== Trypanosoma cruzi Tc00.1047053503625.10 – Asparagine synthetase A, putative ==

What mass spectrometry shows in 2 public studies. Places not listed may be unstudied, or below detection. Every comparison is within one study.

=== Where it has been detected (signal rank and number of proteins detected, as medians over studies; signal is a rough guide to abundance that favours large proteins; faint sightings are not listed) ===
  epimastigotes; no. 330 of 7500 (1 study)
  amastigotes; no. 310 of 4700 (1 study)
  trypomastigotes; no. 280 of 3400 (1 study)
  cultured cells; no. 300 of 1900 (1 study)
  cultured cells; no. 960 of 1900 (1 study)